abcc3 (ATP-binding cassette, sub-family C (CFTR/MRP), member 3) in Danio rerio

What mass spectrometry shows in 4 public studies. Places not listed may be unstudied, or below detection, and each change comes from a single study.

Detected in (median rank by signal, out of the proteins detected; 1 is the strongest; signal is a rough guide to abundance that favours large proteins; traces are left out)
• gastrointestinal tract  no. 850 of 1700 (1 study)
• ventricle  no. 1800 of 5000 (1 study)
• atrium  no. 2300 of 5300 (1 study)
• sperm  no. 2500 of 4700 (1 study)
• larval trunk  no. 3000 of 6800 (1 study)